# Homo sapiens Coenzyme Q-binding protein COQ10 homolog B, mitochondrial (COQ10B)

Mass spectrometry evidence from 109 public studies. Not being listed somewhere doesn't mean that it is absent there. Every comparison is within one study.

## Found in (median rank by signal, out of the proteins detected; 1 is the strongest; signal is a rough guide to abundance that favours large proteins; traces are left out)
- interventricular septum | rank 1300 of 5400 (1 study)
- myocardium | rank 1500 of 6000 (1 study)
- cardiac organoids | rank 1800 of 6600 (1 study)
- heart | rank 1600 of 4300 (2 studies, 1500 to 1600)
- brain | rank 1800 of 5500 (2 studies, 1300 to 2300)
- heart left ventricle | rank 2000 of 6800 (2 studies, 2000 to 2100)
- left ventricle myocardium | rank 1400 of 2800 (1 study)
- skeletal muscle | rank 1900 of 4700 (3 studies, 1800 to 2800)
- right ventricle myocardium | rank 1400 of 2600 (1 study)
- substantia nigra | rank 2000 of 5000 (2 studies, 1800 to 2200)
- brainstem | rank 1800 of 4000 (1 study)
- kidney | rank 2400 of 6400 (1 study)
- fibroblasts (Homo sapiens with Human betaherpesvirus 5) | rank 2700 of 6900 (1 study)
- left atrium | rank 2400 of 5300 (1 study)
- jejunal enterocytes | rank 2700 of 6200 (1 study)
- temporal cortex | rank 2400 of 4800 (2 studies, 2200 to 2500)
- left ventricle | rank 2600 of 5600 (4 studies, 1600 to 2800)
- frontal cortex | rank 2600 of 5500 (2 studies, 2300 to 2800)
- CA1 region of hippocampus | rank 2500 of 5300 (1 study)
- exocrine pancreas | rank 2900 of 6700 (1 study)
- entorhinal cortex | rank 2500 of 4800 (1 study)
- perirhinal cortex | rank 2600 of 4900 (1 study)
- right atrium | rank 2700 of 5200 (2 studies, 2300 to 3100)
- right atrial appendage | rank 2400 of 3900 (1 study)
- soleus muscle | rank 2300 of 3600 (1 study)
- hippocampus | rank 2900 of 5300 (1 study)
- occipital artery | rank 2600 of 4200 (1 study)
- esophagus | rank 3200 of 6000 (1 study)
- adrenal gland | rank 3500 of 6900 (2 studies, 3300 to 3600)
- cerebellum | rank 2600 of 3700 (1 study)
- kidney cortex | rank 3300 of 6200 (1 study)
- transplanted colon organoids | rank 3500 of 6700 (1 study)
- melanoma | rank 3700 of 7300 (1 study)
- dentate gyrus | rank 3100 of 4900 (1 study)
- vertebra bone marrow | rank 3300 of 5400 (1 study)
- liver | rank 3300 of 5300 (3 studies, 2200 to 3300)
- MIA PaCa-2 cells | rank 4300 of 8600 (1 study)
- colorectal cancer organoids | rank 3800 of 6400 (1 study)
- white matter | rank 4000 of 6900 (1 study)
- Flp-In T-REx 293 cells | rank 4400 of 8300 (1 study)
- H1299 cells | rank 4200 of 7500 (2 studies, 4000 to 4400)
- pancreatic islets | rank 4100 of 6900 (1 study)
- HFFF-TERT fibroblasts (Homo sapiens with human cytomegalovirus) | rank 4200 of 7300 (1 study)
- liver spheroids | rank 3900 of 5900 (1 study)
- cerebral cortex | rank 3800 of 5600 (3 studies, 3100 to 4000)
- PANC-1 cells | rank 4800 of 8600 (1 study)
- articular chondrocytes | rank 4400 of 7200 (1 study)
- kidney tubulointerstitium | rank 4300 of 6800 (1 study)
- A549 cells | rank 4800 of 8300 (2 studies, 4000 to 5500)
- SNU-423 cells | rank 4300 of 6600 (1 study)
- exocrine pancreas parenchyma | rank 4100 of 5900 (1 study)
- MCF7 cells | rank 5000 of 8900 (1 study)
- colon goblet cells | rank 4400 of 6800 (1 study)
- peripheral blood mononuclear cells | rank 4400 of 6600 (1 study)
- OV231 cells | rank 4700 of 7200 (1 study)
- microglia | rank 4800 of 7200 (1 study)
- fibroblasts | rank 4800 of 7200 (2 studies, 4300 to 5300)
- prefrontal cortex | rank 5300 of 8500 (1 study)
- THP-1 macrophages | rank 4900 of 7100 (1 study)
- CD4+ T cells | rank 5100 of 7700 (1 study)
- RKO cells | rank 5000 of 7300 (1 study)
- HEK293 cells | rank 6000 of 9800 (2 studies, 5300 to 6600)
- MDA-MB-231 cells | rank 5900 of 9300 (2 studies, 5400 to 6300)
- HCT116 cells | rank 6400 of 11000 (1 study)
- lung | rank 5900 of 8800 (1 study)
- Huh7 cells | rank 6100 of 9100 (2 studies, 4800 to 7500)
- D283 Med cells | rank 6400 of 9600 (1 study)
- 1321N1 cells | rank 6900 of 11000 (1 study)
- colorectal tumor | rank 6700 of 10000 (1 study)
- SK-MEL-28 cells | rank 7100 of 11000 (1 study)
- MDA-MB-468 cells | rank 7300 of 11000 (1 study)

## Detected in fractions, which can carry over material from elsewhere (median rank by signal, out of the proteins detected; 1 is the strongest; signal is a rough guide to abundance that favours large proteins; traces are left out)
- angular gyrus, sarkosyl-insoluble fraction | rank 1600 of 7500 (1 study)

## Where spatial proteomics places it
- mitochondrion | NCI-H1568 cells, NCI-H1975 cells, NCI-H2009 cells, liver, SGBS adipocytes
- mitochondrial membrane | HCC827 cells, MCF7 cells, NCI-H322 cells

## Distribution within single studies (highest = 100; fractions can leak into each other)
- pleura cancer cell lines 100, pancreas cancer cell lines 50, kidney cancer cell lines 46, central nervous system cancer cell lines 46, down to bone cancer cell lines 21
- SUM185PE cells 100, MDA-MB-453 cells 68, MDA-MB-231 cells 60, HCC1937 cells 52, down to HCC1599 cells 43
- fractions of MDA-MB-231 cells: motile vesicles 100, blebbisomes 43, large extracellular vesicles 37, small extracellular vesicles 4

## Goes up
- 22Rv1 prostate cancer cells vs benign RWPE-1 cells, both in MEM [human 22Rv1 prostate cancer cells vs human RWPE-1 benign prostate epithelial cells]: 3.4× (n=3)
- ITM2B knockdown vs control [migrasomes purified from human 786-O renal carcinoma cells]: 1.5× (n=3)
- cortical organoids (IDMA medium) vs undifferentiated iPSCs [10-week cortical organoids differentiated from human induced pluripotent stem cells vs human induced pluripotent stem cells (UCLiOO017-A-1 line)]: quantified only in IDMA organoid (n=3)
- cortical organoids (BrainPhys medium) vs undifferentiated iPSCs [10-week cortical organoids differentiated from human induced pluripotent stem cells vs human induced pluripotent stem cells (UCLiOO017-A-1 line)]: quantified only in BrainPhys organoid (n=3)
- covalent PIN1 inhibitor CL71 vs DMSO [cultured human cells]: 1.3× (n=2)
- rosiglitazone vs solvent control [adipocytes differentiated in culture from stromal vascular fraction cells of human subcutaneous adipose tissue]: 7.2× (n=7)
- gefitinib-resistant HCC827/GR vs parental HCC827 [human HCC827 lung adenocarcinoma cells]: 2× (n=3)
- COX6B1 knockout vs wild type [human HEK293 cells]: 2.7× (n=3)
- ATP5F1B knockout vs wild type [human HEK293 cells]: 1.7× (n=3)
- elesclomol with CuCl2 vs vehicle (DMSO) [human HT-1080 fibrosarcoma cells]: 5× (n=3)
- replicative senescent vs proliferative [NP-40-insoluble fraction of human IMR90 lung fibroblasts]: 1.6× (n=4)
- replicative senescent vs proliferative, both ATP-supplemented [NP-40-insoluble fraction of human IMR90 lung fibroblasts]: 1.6× (n=4)
- replicative senescent vs proliferative [total lysate of human IMR90 lung fibroblasts]: 1.5× (n=4)
- hydrogen peroxide (2 h, lysed 24 h later) vs untreated [proliferative early-passage human IMR90 lung fibroblasts]: 2.6× (n=3)
- day 3 of neuronal differentiation vs undifferentiated iPSCs [human KOLF2.1J iPSCs differentiated into neurons in culture]: 2.3× (n=5)
- day 28 of neuronal differentiation vs undifferentiated iPSCs [human KOLF2.1J iPSCs differentiated into neurons in culture]: 2.6× (n=5)
- LNCaP prostate cancer cells vs benign RWPE-1 cells, both in MEM [human LNCaP prostate cancer cells vs human RWPE-1 benign prostate epithelial cells]: 2.1× (n=3)
- 10 nM R1881 vs ethanol vehicle [human LNCaP cells grown in charcoal-stripped serum medium]: 2.2× (n=3)
- tamoxifen-resistant (TAMR) cells with 4-hydroxytamoxifen vs parental cells in normal medium [human MCF7 breast cancer cells]: 1.7× (n=3)
- compound T (48 h) vs DMSO [human PC3 cells]: 2.2× (n=3)
- day 8 vs day 0 of neuronal induction, 2D culture [human ReNcell neural stem cells differentiated into neurons]: 2.4× (n=2)
- day 18 vs day 0 of neuronal induction, 2D culture [human ReNcell neural stem cells differentiated into neurons]: 3.1× (n=2)
- differentiation for 10 days vs undifferentiated, wild type [human SH-SY5Y neuroblastoma cells]: 2.8× (n=3)
- hypoxia vs normoxia, both at pH 6.4 [human SW1222 colorectal cancer cells]: 2.2× (n=3)
- acidic pH 6.4 vs pH 7.4, both in hypoxia [human SW1222 colorectal cancer cells]: 3.5× (n=3)
- tRNALeu(TAA) transfection vs no tRNA, both with 100 nM camptothecin [human TOV-112D ovarian cancer cells treated with transfection reagent]: 1.8× (n=3)
- temozolomide for 6 days vs untreated [human U251 glioblastoma cells under continuous temozolomide treatment]: 3.1× (n=5)
- temozolomide for 10 days vs untreated [human U251 glioblastoma cells under continuous temozolomide treatment]: 2.6× (n=5)
- TBXT-inhibiting DARPin D4 vs control DARPin E3_5, both with non-targeting sgRNA [human UM-Chor1 chordoma cells expressing Cas9]: 3.5× (n=3)
- TBXT-inhibiting DARPin D4 vs control DARPin E3_5, both with IGFBP3 knockout [human UM-Chor1 chordoma cells expressing Cas9]: 1.9× (n=3)

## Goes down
- EBV infection (4 days) vs uninfected [primary B cells isolated from human peripheral blood and cultured]: 2.4× (n=3)
- EBV infection (7 days) vs uninfected [primary B cells isolated from human peripheral blood and cultured]: 2.3× (n=3)
- EBV infection (14 days) vs uninfected [primary B cells isolated from human peripheral blood and cultured]: 2.2× (n=3)
- MG132 vs untreated, in wild type [mitochondria isolated from human HEK293 cells]: 1.5× (n=3)
- AOX expression in COX6B1 knockout vs COX6B1 knockout [human HEK293 cells]: 2.2× (n=3)
- doxycycline-induced wild-type AFG3L2 vs uninduced (DMSO) [human HEK cells with inducible His-tagged AFG3L2]: 2.2× (n=5)
- iPSC 201B7 vs parental dermal fibroblasts [human induced pluripotent stem cells 201B7 vs human dermal fibroblasts HDF1388 in culture]: quantified only in Fibroblasts (n=3)
- aortic valve stenosis vs mitral valve regurgitation [left ventricular myocardial tissue of human adults]: 1.6× (n=17)
- 5 uM brequinar (24 h) vs DMSO [human PaTu-8988T pancreatic cancer cells]: 1.4× (n=3)

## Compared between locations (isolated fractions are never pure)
- density fraction 7 (mitochondria-enriched EVs) vs fraction 4 (endo-lysosomal-enriched EVs) [extracellular vesicles isolated by density gradient from postmortem brain tissue of individuals with Alzheimer's disease]: quantified only in Fraction 7 (n=8)
- membrane/organelle fraction vs cytosol, resting cells [Homo sapiens CD4+ T cells]: 4.7× higher (n=3)
- MoVes vs small EVs [extracellular vesicles from human MDA-MB-231 breast cancer cells]: 24× higher (n=3)
- islets vs exocrine tissue, non-pregnant [Homo sapiens]: 1.6× lower (n=6)

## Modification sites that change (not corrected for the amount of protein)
- S15 phosphorylation (Q9H8M1): 30 min anti-IgM stimulation vs unstimulated, both with DMSO solvent [human BL-2 Burkitt lymphoma cells]: 1.8× higher (n=2)